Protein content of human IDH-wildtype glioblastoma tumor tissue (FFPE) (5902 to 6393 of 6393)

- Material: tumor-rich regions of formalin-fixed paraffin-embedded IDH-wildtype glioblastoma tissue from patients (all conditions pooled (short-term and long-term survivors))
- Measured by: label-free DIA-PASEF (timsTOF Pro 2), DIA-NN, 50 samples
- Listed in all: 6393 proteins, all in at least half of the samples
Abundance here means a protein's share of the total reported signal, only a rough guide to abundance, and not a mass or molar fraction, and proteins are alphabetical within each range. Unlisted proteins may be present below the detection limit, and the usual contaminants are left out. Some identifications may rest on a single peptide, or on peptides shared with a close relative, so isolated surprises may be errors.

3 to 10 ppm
- 2022-03-01
- ABCC10 (ATP-binding cassette sub-family C member 10)
- ABL1 (Tyrosine-protein kinase ABL1)
- ABL2 (Tyrosine-protein kinase ABL2)
- ABRACL (Costars family protein ABRACL)
- ACBD6 (Acyl-CoA-binding domain-containing protein 6)
- ADCY3 (Adenylate cyclase type 3)
- ADIRF (Adipogenesis regulatory factor)
- AGAP2 (Arf-GAP with GTPase, ANK repeat and PH domain-containing protein 2)
- AGTPBP1 (Cytosolic carboxypeptidase 1)
- AKAP7
- ALOX12 (Polyunsaturated fatty acid lipoxygenase ALOX12)
- ANAPC7 (Anaphase-promoting complex subunit 7)
- ARHGAP12 (Rho GTPase-activating protein 12)
- ARHGAP32 (Rho GTPase-activating protein 32)
- ARHGAP6 (Rho GTPase-activating protein 6)
- ARHGEF37 (Rho guanine nucleotide exchange factor 37)
- ARID1B (AT-rich interactive domain-containing protein 1B)
- ARL6IP4 (ADP-ribosylation factor-like protein 6-interacting protein 4)
- ARMC5 (Armadillo repeat-containing protein 5)
- AS3MT (Arsenite methyltransferase)
- ASB9 (Ankyrin repeat and SOCS box protein 9)
- ASF1A (Histone chaperone ASF1A)
- ASXL2 (Putative Polycomb group protein ASXL2)
- ATG4C (Cysteine protease ATG4C)
- ATP8A2 (Phospholipid-transporting ATPase IB)
- ATPAF1 (ATP synthase mitochondrial F1 complex assembly factor 1)
- AVEN (Cell death regulator Aven)
- AZI1
- B3GAT1 (Galactosylgalactosylxylosylprotein 3-beta-glucuronosyltransferase 1)
- BCKDHB (2-oxoisovalerate dehydrogenase subunit beta, mitochondrial)
- BICD1 (Protein bicaudal D homolog 1)
- BIN2 (Bridging integrator 2)
- BIRC2 (Baculoviral IAP repeat-containing protein 2)
- BMP1 (Bone morphogenetic protein 1)
- BUD13 (BUD13 homolog)
- C10orf76
- C11orf83
- C1orf43 (Protein C1orf43)
- C6orf136 (Uncharacterized protein C6orf136)
- C6orf89 (Bombesin receptor-activated protein C6orf89)
- CA11 (Carbonic anhydrase-related protein 11)
- CACNA2D2 (Voltage-dependent calcium channel subunit alpha-2/delta-2)
- CALB2 (Calretinin)
- CAMSAP3 (Calmodulin-regulated spectrin-associated protein 3)
- CASP7 (Caspase-7)
- CCDC137 (Coiled-coil domain-containing protein 137)
- CCDC86 (Coiled-coil domain-containing protein 86)
- CCDC92 (Coiled-coil domain-containing protein 92)
- CCDC97 (Coiled-coil domain-containing protein 97)
- CD3EAP
- CDK12 (Cyclin-dependent kinase 12)
- CDK13 (Cyclin-dependent kinase 13)
- CES2 (Cocaine esterase)
- CETN3 (Centrin-3)
- CFDP1 (Craniofacial development protein 1)
- CHMP7 (Charged multivesicular body protein 7)
- CHST10 (Carbohydrate sulfotransferase 10)
- CIB1 (Calcium and integrin-binding protein 1)
- CIC (Protein capicua homolog)
- CLMN (Calmin)
- CLVS2 (Clavesin-2)
- CMIP (C-Maf-inducing protein)
- CNST (Consortin)
- CNTNAP2 (Contactin-associated protein-like 2)
- COIL (Coilin)
- COX16 (Cytochrome c oxidase assembly protein COX16 homolog, mitochondrial)
- CR1 (Complement receptor type 1)
- CREBBP (CREB-binding protein)
- CSDC2 (Cold shock domain-containing protein C2)
- CWC22 (Pre-mRNA-splicing factor CWC22 homolog)
- CWF19L2 (CWF19-like protein 2)
- CXorf56
- CYP2U1 (Cytochrome P450 2U1)
- CYP4F3 (Cytochrome P450 4F3)
- DCAF11 (DDB1- and CUL4-associated factor 11)
- DDX31 (ATP-dependent DNA helicase DDX31)
- DGKB (Diacylglycerol kinase beta)
- DGKE (Diacylglycerol kinase epsilon)
- DGKG (Diacylglycerol kinase gamma)
- DHPS (Deoxyhypusine synthase)
- DHRSX (Polyprenol dehydrogenase)
- DHX37 (Probable ATP-dependent RNA helicase DHX37)
- DLG3 (Disks large homolog 3)
- DNA2 (DNA replication ATP-dependent helicase/nuclease DNA2)
- DNAJA4 (DnaJ homolog subfamily A member 4)
- DNAJB14 (DnaJ homolog subfamily B member 14)
- DNAJC16 (DnaJ homolog subfamily C member 16)
- DNAJC2 (DnaJ homolog subfamily C member 2)
- DNMT3A (DNA (cytosine-5)-methyltransferase 3A)
- DOCK5 (Dedicator of cytokinesis protein 5)
- DOCK8 (Dedicator of cytokinesis protein 8)
- DRAP1 (Dr1-associated corepressor)
- EDNRB (Endothelin receptor type B)
- EIF2C3
- EIF2D (Eukaryotic translation initiation factor 2D)
- EIF3C (Eukaryotic translation initiation factor 3 subunit C)
- EIF4ENIF1 (Eukaryotic translation initiation factor 4E transporter)
- ELAVL4 (ELAV-like protein 4)
- ELF1 (ETS-related transcription factor Elf-1)
- ELP4 (Elongator complex protein 4)
- EMILIN3 (EMILIN-3)
- EMR2
- ENTPD6 (Ectonucleoside triphosphate diphosphohydrolase 6)
- ERH (Enhancer of rudimentary homolog)
- FAM171A1 (Protein FAM171A1)
- FAM171A2 (Protein FAM171A2)
- FAM210B (Protein FAM210B, mitochondrial)
- FARP2 (FERM, ARHGEF and pleckstrin domain-containing protein 2)
- FBXL15 (F-box/LRR-repeat protein 15)
- FBXO6 (F-box only protein 6)
- FDFT1 (Squalene synthase)
- FGD2 (FYVE, RhoGEF and PH domain-containing protein 2)
- FGGY (FGGY carbohydrate kinase domain-containing protein)
- FILIP1L (Filamin A-interacting protein 1-like)
- FNDC3B (Fibronectin type III domain-containing protein 3B)
- FRMD5 (FERM domain-containing protein 5)
- FSTL1 (Follistatin-related protein 1)
- GABPA (GA-binding protein alpha chain)
- GAD2 (Glutamate decarboxylase 2)
- GALNT7 (N-acetylgalactosaminyltransferase 7)
- GATSL2
- GATSL3
- GCHFR (GTP cyclohydrolase 1 feedback regulatory protein)
- GFER (FAD-linked sulfhydryl oxidase ALR)
- GIMAP5 (GTPase IMAP family member 5)
- GIMAP7 (GTPase IMAP family member 7)
- GNG3 (Guanine nucleotide-binding protein G(I)/G(S)/G(O) subunit gamma-3)
- GNPNAT1 (Glucosamine 6-phosphate N-acetyltransferase)
- GPC6 (Glypican-6)
- GPR155 (Lysosomal cholesterol signaling protein)
- GRID2 (Glutamate receptor ionotropic, delta-2)
- GSTCD (Glutathione S-transferase C-terminal domain-containing protein)
- GTPBP6 (Putative GTP-binding protein 6)
- GYPA (Glycophorin-A)
- HACL1 (2-hydroxyacyl-CoA lyase 1)
- HAPLN4 (Hyaluronan and proteoglycan link protein 4)
- HBM (Hemoglobin subunit mu)
- HCN2 (Potassium/sodium hyperpolarization-activated cyclic nucleotide-gated channel 2)
- HEATR6 (HEAT repeat-containing protein 6)
- HERC1 (Probable E3 ubiquitin-protein ligase HERC1)
- HGFAC (Hepatocyte growth factor activator serine protease)
- HIGD1A (HIG1 domain family member 1A, mitochondrial)
- HIST1H1A
- HOGA1 (4-hydroxy-2-oxoglutarate aldolase, mitochondrial)
- HOMER1 (Homer protein homolog 1)
- HRH1 (Histamine H1 receptor)
- ID4 (DNA-binding protein inhibitor ID-4)
- IFITM3 (Interferon-induced transmembrane protein 3)
- IFRD1 (Interferon-related developmental regulator 1)
- IFT46 (Intraflagellar transport protein 46 homolog)
- IGSF3 (Immunoglobulin superfamily member 3)
- INPP5F (Phosphatidylinositide phosphatase SAC2)
- INTS10 (Integrator complex subunit 10)
- INTS2 (Integrator complex subunit 2)
- INTS4 (Integrator complex subunit 4)
- INTS9 (Integrator complex subunit 9)
- IREB2 (Iron-responsive element-binding protein 2)
- ISG20 (Interferon-stimulated gene 20 kDa protein)
- ITFG3
- ITM2B (Integral membrane protein 2B)
- ITSN2 (Intersectin-2)
- JAKMIP2 (Janus kinase and microtubule-interacting protein 2)
- JMJD7 (Bifunctional peptidase and (3S)-lysyl hydroxylase JMJD7)
- JMY (Junction-mediating and -regulatory protein)
- KANK3 (KN motif and ankyrin repeat domain-containing protein 3)
- KCNA3 (Potassium voltage-gated channel subfamily A member 3)
- KCNN2 (Small conductance calcium-activated potassium channel protein 2)
- KCTD15 (BTB/POZ domain-containing protein KCTD15)
- KDELR1 (ER lumen protein-retaining receptor 1)
- KIF15 (Kinesin-like protein KIF15)
- KIF22 (Kinesin-like protein KIF22)
- KIRREL
- KLF13 (Krueppel-like factor 13)
- KLHL26 (Kelch-like protein 26)
- KLHL4 (Kelch-like protein 4)
- KRTCAP2 (Dolichyl-diphosphooligosaccharide--protein glycosyltransferase subunit KCP2)
- KTI12 (Protein KTI12 homolog)
- KXD1 (KxDL motif-containing protein 1)
- LILRB4 (Leukocyte immunoglobulin-like receptor subfamily B member 4)
- LIMD1 (LIM domain-containing protein 1)
- LLGL2 (LLGL scribble cell polarity complex component 2)
- LMBRD2 (G-protein coupled receptor-associated protein LMBRD2)
- LMF1 (Lipase maturation factor 1)
- LMTK3 (Serine/threonine-protein kinase LMTK3)
- LRMDA (Leucine-rich melanocyte differentiation-associated protein)
- LRP4 (Low-density lipoprotein receptor-related protein 4)
- LRRC1 (Leucine-rich repeat-containing protein 1)
- LRRC41 (Leucine-rich repeat-containing protein 41)
- LTBP1 (Latent-transforming growth factor beta-binding protein 1)
- LTBP3 (Latent-transforming growth factor beta-binding protein 3)
- LTBP4 (Latent-transforming growth factor beta-binding protein 4)
- LZTR1 (Leucine-zipper-like transcriptional regulator 1)
- MAN1B1 (Endoplasmic reticulum mannosyl-oligosaccharide 1,2-alpha-mannosidase)
- MANBA (Beta-mannosidase)
- MAP3K7 (Mitogen-activated protein kinase kinase kinase 7)
- MAST2 (Microtubule-associated serine/threonine-protein kinase 2)
- MAST3 (Microtubule-associated serine/threonine-protein kinase 3)
- MBD1 (Methyl-CpG-binding domain protein 1)
- MBD2 (Methyl-CpG-binding domain protein 2)
- MBNL1 (Muscleblind-like protein 1)
- MCC (Colorectal mutant cancer protein)
- MCF2L (Guanine nucleotide exchange factor DBS)
- MCFD2 (Multiple coagulation factor deficiency protein 2)
- MED12 (Mediator of RNA polymerase II transcription subunit 12)
- MED22 (Mediator of RNA polymerase II transcription subunit 22)
- MED24 (Mediator of RNA polymerase II transcription subunit 24)
- MEN1 (Menin)
- METTL17 (Ribosome assembly protein METTL17, mitochondrial)
- METTL2B (tRNA N(3)-cytidine methyltransferase METTL2B)
- METTL3 (N(6)-adenosine-methyltransferase catalytic subunit METTL3)
- MEX3A (RNA-binding protein MEX3A)
- MEX3C (RNA-binding E3 ubiquitin-protein ligase MEX3C)
- MFSD8 (Major facilitator superfamily domain-containing protein 8)
- MICU1 (Calcium uptake protein 1, mitochondrial)
- MIF4GD (MIF4G domain-containing protein)
- MINA
- MON1B (Vacuolar fusion protein MON1 homolog B)
- MT-ATP8 (ATP synthase F(0) complex subunit 8)
- MTO1 (5-taurinomethyluridine-[tRNA] synthase subunit MTO1, mitochondrial)
- N6AMT1
- NANP (N-acylneuraminate-9-phosphatase)
- NAT1 (Arylamine N-acetyltransferase 1)
- NDUFAF4 (NADH dehydrogenase [ubiquinone] 1 alpha subcomplex assembly factor 4)
- NECAB1 (N-terminal EF-hand calcium-binding protein 1)
- NFATC1 (Nuclear factor of activated T-cells, cytoplasmic 1)
- NFKBIE (NF-kappa-B inhibitor epsilon)
- NHSL1 (NHS-like protein 1)
- NOL11 (Nucleolar protein 11)
- NOTCH3 (Neurogenic locus notch homolog protein 3)
- NTNG1 (Netrin-G1)
- OARD1 (ADP-ribose glycohydrolase OARD1)
- OASL (2'-5'-oligoadenylate synthase-like protein)
- OPHN1 (Oligophrenin-1)
- PAK1IP1 (p21-activated protein kinase-interacting protein 1)
- PAK3 (Serine/threonine-protein kinase PAK 3)
- PAWR (PRKC apoptosis WT1 regulator protein)
- PCDHGA9 (Protocadherin gamma-A9)
- PCID2 (PCI domain-containing protein 2)
- PDE1A (Dual specificity calcium/calmodulin-dependent 3',5'-cyclic nucleotide phosphodiesterase 1A)
- PDPN (Podoplanin)
- PEG10 (Retrotransposon-derived protein PEG10)
- PET117 (Protein PET117 homolog, mitochondrial)
- PEX10 (Peroxisome biogenesis factor 10)
- PGBD5 (PiggyBac transposable element-derived protein 5)
- PIK3AP1 (Phosphoinositide 3-kinase adapter protein 1)
- PIK3IP1 (Phosphoinositide-3-kinase-interacting protein 1)
- PJA2 (E3 ubiquitin-protein ligase Praja-2)
- PLA2G6 (85/88 kDa calcium-independent phospholipase A2)
- PLD1 (Phospholipase D1)
- PLEKHA4 (Pleckstrin homology domain-containing family A member 4)
- PLEKHG3 (Pleckstrin homology domain-containing family G member 3)
- PLEKHH3 (Pleckstrin homology domain-containing family H member 3)
- PLXDC1 (Plexin domain-containing protein 1)
- PLXNA2 (Plexin-A2)
- PNMA1 (Paraneoplastic antigen Ma1)
- PNMAL2
- PNO1 (RNA-binding protein PNO1)
- PPP1R14A (Protein phosphatase 1 regulatory subunit 14A)
- PPP1R1C (Protein phosphatase 1 regulatory subunit 1C)
- PPP1R9A (Neurabin-1)
- PPP2R1B (Serine/threonine-protein phosphatase 2A 65 kDa regulatory subunit A beta isoform)
- PRIM2 (DNA primase large subunit)
- PRKAB2 (5'-AMP-activated protein kinase subunit beta-2)
- PRKCE (Protein kinase C epsilon type)
- PROC (Vitamin K-dependent protein C)
- PROZ (Vitamin K-dependent protein Z)
- PRR3 (Proline-rich protein 3)
- PRRX1 (Paired mesoderm homeobox protein 1)
- PSTPIP1 (Proline-serine-threonine phosphatase-interacting protein 1)
- PTPLAD2
- PXDC1 (PX domain-containing protein 1)
- PXMP4 (Peroxisomal membrane protein 4)
- RAB27B (Ras-related protein Rab-27B)
- RAD9A (Cell cycle checkpoint control protein RAD9A)
- RAF1 (RAF proto-oncogene serine/threonine-protein kinase)
- RAPGEF4 (Rap guanine nucleotide exchange factor 4)
- RASAL2 (Ras GTPase-activating protein nGAP)
- RASIP1 (Ras-interacting protein 1)
- RBM19 (Probable RNA-binding protein 19)
- RBM26 (RNA-binding protein 26)
- RBM38 (RNA-binding protein 38)
- RBM4B (RNA-binding protein 4B)
- RC3H2 (Roquin-2)
- RCOR1 (REST corepressor 1)
- RCSD1 (CapZ-interacting protein)
- REPIN1 (DNA-binding protein REPIN1)
- RFC3 (Replication factor C subunit 3)
- RGS14 (Regulator of G-protein signaling 14)
- RIMBP2 (RIMS-binding protein 2)
- RIMS3 (Regulating synaptic membrane exocytosis protein 3)
- RNF2 (E3 ubiquitin-protein ligase RING2)
- RNF214 (RING finger protein 214)
- RNF25 (E3 ubiquitin-protein ligase RNF25)
- RNGTT (mRNA-capping enzyme)
- RPE65 (Retinoid isomerohydrolase)
- RPS4Y1 (Small ribosomal subunit protein eS4, Y isoform 1)
- SAAL1 (Protein SAAL1)
- SCAF1 (Splicing factor, arginine/serine-rich 19)
- SCO2 (Protein SCO2 homolog, mitochondrial)
- SCYL3 (Protein-associating with the carboxyl-terminal domain of ezrin)
- SEC14L1 (SEC14-like protein 1)
- SEC61G (Protein transport protein Sec61 subunit gamma)
- SELM
- SEMA4D (Semaphorin-4D)
- SEPHS2 (Selenide, water dikinase 2)
- SH2B1 (SH2B adapter protein 1)
- SH3RF1 (E3 ubiquitin-protein ligase SH3RF1)
- SHANK2 (SH3 and multiple ankyrin repeat domains protein 2)
- SHROOM1 (Protein Shroom1)
- SHROOM2 (Protein Shroom2)
- SLC23A2 (Solute carrier family 23 member 2)
- SLC25A42 (Mitochondrial coenzyme A transporter SLC25A42)
- SLC2A3 (Solute carrier family 2, facilitated glucose transporter member 3)
- SLC39A7 (Zinc transporter SLC39A7)
- SLC9A1 (Sodium/hydrogen exchanger 1)
- SLCO2B1 (Solute carrier organic anion transporter family member 2B1)
- SMCR8 (Guanine nucleotide exchange protein SMCR8)
- SMUG1 (Single-strand selective monofunctional uracil DNA glycosylase)
- SNAP47 (Synaptosomal-associated protein 47)
- SNPH (Syntaphilin)
- SPC24 (Kinetochore protein Spc24)
- SPRY4 (Protein sprouty homolog 4)
- SRSF12 (Serine/arginine-rich splicing factor 12)
- STK31 (Serine/threonine-protein kinase 31)
- STMN2 (Stathmin-2)
- SVIL (Supervillin)
- SYBU (Syntabulin)
- TAB2 (TGF-beta-activated kinase 1 and MAP3K7-binding protein 2)
- TAF4 (Transcription initiation factor TFIID subunit 4)
- TAF5 (Transcription initiation factor TFIID subunit 5)
- TATDN1 (Deoxyribonuclease TATDN1)
- TBC1D10A (TBC1 domain family member 10A)
- TBC1D4 (TBC1 domain family member 4)
- TBP (TATA-box-binding protein)
- TCEB3
- TCF12 (Transcription factor 12)
- TEP1 (Telomerase protein component 1)
- TFIP11 (Tuftelin-interacting protein 11)
- TFPI (Tissue factor pathway inhibitor)
- THEMIS (Protein THEMIS)
- TIAM1 (Rho guanine nucleotide exchange factor TIAM1)
- TIMMDC1 (Complex I assembly factor TIMMDC1, mitochondrial)
- TIMP3 (Metalloproteinase inhibitor 3)
- TLE3 (Transducin-like enhancer protein 3)
- TMEM14C (Transmembrane protein 14C)
- TMEM161A (Transmembrane protein 161A)
- TMEM66
- TMEM9 (Proton-transporting V-type ATPase complex assembly regulator TMEM9)
- TNIP1 (TNFAIP3-interacting protein 1)
- TNRC6B (Trinucleotide repeat-containing gene 6B protein)
- TOMM40L (Mitochondrial import receptor subunit TOM40B)
- TPD52L1 (Tumor protein D53)
- TRIM32 (E3 ubiquitin-protein ligase TRIM32)
- TRIP4 (Activating signal cointegrator 1)
- TSR2 (Pre-rRNA-processing protein TSR2 homolog)
- TTC14 (Tetratricopeptide repeat protein 14)
- TTC27 (Tetratricopeptide repeat protein 27)
- TUBA1C (Tubulin alpha-1C chain)
- TWSG1 (Twisted gastrulation protein homolog 1)
- TYK2 (Non-receptor tyrosine-protein kinase TYK2)
- TYSND1 (Peroxisomal leader peptide-processing protease)
- UBE2D3 (Ubiquitin-conjugating enzyme E2 D3)
- UBL3 (Ubiquitin-like protein 3)
- UBXN2A (UBX domain-containing protein 2A)
- UCK2 (Uridine-cytidine kinase 2)
- UGGT2 (UDP-glucose:glycoprotein glucosyltransferase 2)
- UGT8 (2-hydroxyacylsphingosine 1-beta-galactosyltransferase)
- UNC13A (Protein unc-13 homolog A)
- USP35 (Ubiquitin carboxyl-terminal hydrolase 35)
- UST (Uronyl 2-sulfotransferase)
- VPRBP
- VWA9
- WBSCR22
- WDR60
- WDR74 (WD repeat-containing protein 74)
- WIPF3 (WAS/WASL-interacting protein family member 3)
- WWTR1 (WW domain-containing transcription regulator protein 1)
- ZDHHC21 (Palmitoyltransferase ZDHHC21)
- ZHX2 (Zinc fingers and homeoboxes protein 2)
- ZHX3 (Zinc fingers and homeoboxes protein 3)
- ZMYM3 (Zinc finger MYM-type protein 3)
- ZNF185 (Zinc finger protein 185)

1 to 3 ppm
- ANKRD35 (Ankyrin repeat domain-containing protein 35)
- ASTN2 (Astrotactin-2)
- ATF7 (Cyclic AMP-dependent transcription factor ATF-7)
- ATP6V0A2 (V-type proton ATPase 116 kDa subunit a 2)
- BRAF (Serine/threonine-protein kinase B-raf)
- C15orf52
- C2CD2 (C2 domain-containing protein 2)
- CACTIN (Splicing factor Cactin)
- CALCOCO2 (Calcium-binding and coiled-coil domain-containing protein 2)
- CARD9 (Caspase recruitment domain-containing protein 9)
- CCDC126 (Coiled-coil domain-containing protein 126)
- CCNDBP1 (Cyclin-D1-binding protein 1)
- CDK16 (Cyclin-dependent kinase 16)
- CDK2AP1 (Cyclin-dependent kinase 2-associated protein 1)
- CHCHD4 (Mitochondrial intermembrane space import and assembly protein 40)
- COA4 (Cytochrome c oxidase assembly factor 4 homolog, mitochondrial)
- CPSF4 (Cleavage and polyadenylation specificity factor subunit 4)
- CTF1 (Cardiotrophin-1)
- CUL9 (Cullin-9)
- DAPK1 (Death-associated protein kinase 1)
- DCUN1D5 (DCN1-like protein 5)
- DOS
- EIF1AD (Probable RNA-binding protein EIF1AD)
- ERBB2 (Receptor tyrosine-protein kinase erbB-2)
- EXTL3 (Exostosin-like 3)
- F13B (Coagulation factor XIII B chain)
- FAIM2 (Protein lifeguard 2)
- FAM131B (Protein FAM131B)
- FAM5B
- FAM98C (Protein FAM98C)
- FAS (Tumor necrosis factor receptor superfamily member 6)
- FLYWCH2 (FLYWCH family member 2)
- FRMD4A (FERM domain-containing protein 4A)
- GBP4 (Guanylate-binding protein 4)
- GPAM (Glycerol-3-phosphate acyltransferase 1, mitochondrial)
- GPN3 (GPN-loop GTPase 3)
- GTF2H4 (General transcription factor IIH subunit 4)
- GUCY1A3
- HDAC10 (Polyamine deacetylase HDAC10)
- HERC3 (Probable E3 ubiquitin-protein ligase HERC3)
- HID1 (Protein HID1)
- HLA-DPA1 (HLA class II histocompatibility antigen, DP alpha 1 chain)
- INPP5B (Type II inositol 1,4,5-trisphosphate 5-phosphatase)
- KCND2 (A-type voltage-gated potassium channel KCND2)
- KDM5C (Lysine-specific demethylase 5C)
- KIFC1 (Kinesin-like protein KIFC1)
- LAGE3 (EKC/KEOPS complex subunit LAGE3)
- LRFN1 (Leucine-rich repeat and fibronectin type III domain-containing protein 1)
- MAGI3 (Membrane-associated guanylate kinase, WW and PDZ domain-containing protein 3)
- MALSU1 (Mitochondrial assembly of ribosomal large subunit protein 1)
- MAP4K3 (Mitogen-activated protein kinase kinase kinase kinase 3)
- MMP2 (72 kDa type IV collagenase)
- MRPS30 (Large ribosomal subunit protein mL65)
- MSH3 (DNA mismatch repair protein Msh3)
- MXRA7 (Matrix-remodeling-associated protein 7)
- NAT6
- NCOA6 (Nuclear receptor coactivator 6)
- NDFIP2 (NEDD4 family-interacting protein 2)
- NFRKB (Nuclear factor related to kappa-B-binding protein)
- NGFR (Tumor necrosis factor receptor superfamily member 16)
- NR3C1 (Glucocorticoid receptor)
- NUDT12 (NAD-capped RNA hydrolase NUDT12)
- PANX1 (Pannexin-1)
- PAQR4 (Progestin and adipoQ receptor family member 4)
- PBK (Lymphokine-activated killer T-cell-originated protein kinase)
- PJA1 (E3 ubiquitin-protein ligase Praja-1)
- PODXL2 (Podocalyxin-like protein 2)
- POLD3 (DNA polymerase delta subunit 3)
- POLR3A (DNA-directed RNA polymerase III subunit RPC1)
- PPP1R12B (Protein phosphatase 1 regulatory subunit 12B)
- PRKACA (cAMP-dependent protein kinase catalytic subunit alpha)
- PRKRIP1 (PRKR-interacting protein 1)
- PTBP3 (Polypyrimidine tract-binding protein 3)
- PTMA (Prothymosin alpha)
- RAB30 (Ras-related protein Rab-30)
- RIT1 (GTP-binding protein Rit1)
- RMDN2 (Regulator of microtubule dynamics protein 2)
- RRAGA (Ras-related GTP-binding protein A)
- SDS (L-serine dehydratase/L-threonine deaminase)
- SELH
- SERGEF (Secretion-regulating guanine nucleotide exchange factor)
- SH3PXD2A (SH3 and PX domain-containing protein 2A)
- SIGLEC10 (Sialic acid-binding Ig-like lectin 10)
- SLC22A17 (Solute carrier family 22 member 17)
- SLC24A2 (Sodium/potassium/calcium exchanger 2)
- SLC5A6 (Sodium-dependent multivitamin transporter)
- SPRED3 (Sprouty-related, EVH1 domain-containing protein 3)
- TAF10 (Transcription initiation factor TFIID subunit 10)
- TCEAL3 (Transcription elongation factor A protein-like 3)
- TLCD1 (TLC domain-containing protein 1)
- TMEM222 (Transmembrane protein 222)
- TNFAIP8 (Tumor necrosis factor alpha-induced protein 8)
- TSPAN7 (Tetraspanin-7)
- TXLNG (Gamma-taxilin)
- TYMS (Thymidylate synthase)
- UHRF1BP1
- UTP6 (U3 small nucleolar RNA-associated protein 6 homolog)
- VMAC (Vimentin-type intermediate filament-associated coiled-coil protein)
- VPS37A (Vacuolar protein sorting-associated protein 37A)
- XPO6 (Exportin-6)
- ZCCHC6
- ZNF362 (Zinc finger protein 362)

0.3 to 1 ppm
- CIZ1 (Cip1-interacting zinc finger protein)
- DDX19A (ATP-dependent RNA helicase DDX19A)
- DHRS4 (Dehydrogenase/reductase SDR family member 4)
- DNASE1L1 (Deoxyribonuclease-1-like 1)
- MED11 (Mediator of RNA polymerase II transcription subunit 11)
- SRD5A1 (3-oxo-5-alpha-steroid 4-dehydrogenase 1)
- ZBTB21 (Zinc finger and BTB domain-containing protein 21)